Title: Oryza sativa Os09g0541700 protein (Os09g0541700) [Q7XJ15]

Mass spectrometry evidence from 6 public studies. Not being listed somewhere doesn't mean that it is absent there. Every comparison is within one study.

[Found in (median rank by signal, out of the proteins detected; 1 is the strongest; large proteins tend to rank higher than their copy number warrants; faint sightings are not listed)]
  seed: rank 1100 of 6000 (1 study)
  leaf: rank 1900 of 7700 (4 studies, 430 to 3900)
  shoot (Oryza sativa with Rhizoctonia solani): rank 1500 of 4300 (1 study)
  shoot: rank 1500 of 4300 (1 study)
  seedling: rank 2200 of 4200 (1 study)

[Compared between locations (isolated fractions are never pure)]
  seed vs leaf, in Oryza sativa: 2× higher (n=3)